## Polar metabolites in untreated mouse HY19636 pancreatic cancer cells

HY19636 is a mouse pancreatic ductal adenocarcinoma cell line derived from tumours of genetically engineered mice carrying an activating Kras G12D mutation and loss of one p53 allele. These untreated control cells were grown in DMEM with dialyzed serum. Their polar metabolites were extracted in 80% methanol and profiled by hydrophilic interaction LC-MS with positive/negative polarity switching.

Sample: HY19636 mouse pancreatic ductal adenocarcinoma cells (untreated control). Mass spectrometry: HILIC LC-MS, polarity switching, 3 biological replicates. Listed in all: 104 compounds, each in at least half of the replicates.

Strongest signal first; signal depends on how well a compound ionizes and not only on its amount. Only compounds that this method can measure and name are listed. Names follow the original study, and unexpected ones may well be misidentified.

| Rank | Metabolite | Found in |
| --- | --- | --- |
| 1 | Creatine | 3/3 |
| 2 | Nicotinamide | 3/3 |
| 3 | Hypoxanthine | 3/3 |
| 4 | Phosphorylcholine | 3/3 |
| 5 | Choline | 3/3 |
| 6 | Proline | 3/3 |
| 7 | Glutathione | 3/3 |
| 8 | Glutamic acid | 3/3 |
| 9 | Glutamine | 3/3 |
| 10 | Palmitic acid | 3/3 |
| 11 | Lactic acid | 3/3 |
| 12 | Malic acid | 3/3 |
| 13 | Phenylalanine | 3/3 |
| 14 | Adenine | 3/3 |
| 15 | Isoleucine | 3/3 |
| 16 | Aspartic acid | 3/3 |
| 17 | Inosine | 3/3 |
| 18 | Leucine | 3/3 |
| 19 | Histidine | 3/3 |
| 20 | Valine | 3/3 |
| 21 | Citric acid | 3/3 |
| 22 | Methionine | 3/3 |
| 23 | Guanine | 3/3 |
| 24 | Tyrosine | 3/3 |
| 25 | Alanine | 3/3 |
| 26 | Sarcosine | 3/3 |
| 27 | UDP-glucose | 3/3 |
| 28 | Taurine | 3/3 |
| 29 | Glucose 6-phosphate | 3/3 |
| 30 | Glyceraldehyde 3-phosphate | 3/3 |
| 31 | Dihydroxyacetone phosphate | 3/3 |
| 32 | Guanosine | 3/3 |
| 33 | Threonine | 3/3 |
| 34 | Guanidoacetic acid | 3/3 |
| 35 | Ribose 1-phosphate | 3/3 |
| 36 | Uridine | 3/3 |
| 37 | N-Acetylserine | 3/3 |
| 38 | 3-Phosphoglyceric acid | 3/3 |
| 39 | Cytidine | 3/3 |
| 40 | Fructose 6-phosphate | 3/3 |
| 41 | Lysine | 2/3 |
| 42 | Ribose 5-phosphate | 3/3 |
| 43 | Xanthine | 3/3 |
| 44 | Serine | 3/3 |
| 45 | Glutathione disulfide | 3/3 |
| 46 | Phosphoenolpyruvic acid | 3/3 |
| 47 | Carnitine | 3/3 |
| 48 | Glycerol 3-phosphate | 3/3 |
| 49 | Fumaric acid | 3/3 |
| 50 | ADP-ribose | 3/3 |
| 51 | Pantothenic acid | 3/3 |
| 52 | Adenosine | 2/3 |
| 53 | Asparagine | 3/3 |
| 54 | S-Adenosylmethionine | 3/3 |
| 55 | Betaine | 3/3 |
| 56 | Acetylcarnitine | 3/3 |
| 57 | Tryptophan | 3/3 |
| 58 | Uracil | 3/3 |
| 59 | Glycine | 3/3 |
| 60 | cis-Aconitic acid | 3/3 |
| 61 | 2-Oxoglutaric acid | 3/3 |
| 62 | AMP | 2/3 |
| 63 | UDP | 3/3 |
| 64 | UMP | 2/3 |
| 65 | Sedoheptulose 7-phosphate | 3/3 |
| 66 | D-2-Hydroxyglutaric acid | 3/3 |
| 67 | Succinic acid | 3/3 |
| 68 | Creatinine | 3/3 |
| 69 | Ureidopropionic acid | 3/3 |
| 70 | ADP | 3/3 |
| 71 | Hypotaurine | 3/3 |
| 72 | Aminoadipic acid | 3/3 |
| 73 | Pyruvic acid | 3/3 |
| 74 | UDP-N-acetylglucosamine | 3/3 |
| 75 | Citrulline | 3/3 |
| 76 | NAD+ | 3/3 |
| 77 | CMP | 3/3 |
| 78 | Kynurenine | 3/3 |
| 79 | S-Adenosylhomocysteine | 3/3 |
| 80 | 4-Hydroxyproline | 3/3 |
| 81 | Phosphocreatine | 3/3 |
| 82 | N-Acetylalanine | 3/3 |
| 83 | Orotic acid | 3/3 |
| 84 | CAR 3:0 | 3/3 |
| 85 | N-Acetylmethionine | 3/3 |
| 86 | ATP | 3/3 |
| 87 | CAR 4:0 | 3/3 |
| 88 | Fructose 1,6-bisphosphate | 3/3 |
| 89 | FAD | 3/3 |
| 90 | CDP | 3/3 |
| 91 | 5'-Methylthioadenosine | 2/3 |
| 92 | Carbamoylaspartic acid | 3/3 |
| 93 | Thymidine | 3/3 |
| 94 | N-Acetylglutamic acid | 3/3 |
| 95 | Carnosine | 2/3 |
| 96 | UTP | 2/3 |
| 97 | NADP+ | 2/3 |
| 98 | cAMP | 3/3 |
| 99 | 5-Phosphoribosylamine | 3/3 |
| 100 | N-Acetylglutamine | 3/3 |
| 101 | CAR 5:0 | 3/3 |
| 102 | 6-Phosphogluconic acid | 2/3 |
| 103 | dTDP | 2/3 |
| 104 | CTP | 2/3 |

Creatine, nicotinamide, hypoxanthine, phosphorylcholine and choline give the strongest signals, followed by proline, glutathione, glutamate and glutamine. The order reflects ion counts, and ionization efficiency differs a lot between compounds, so the ranking is not a direct ranking of concentrations.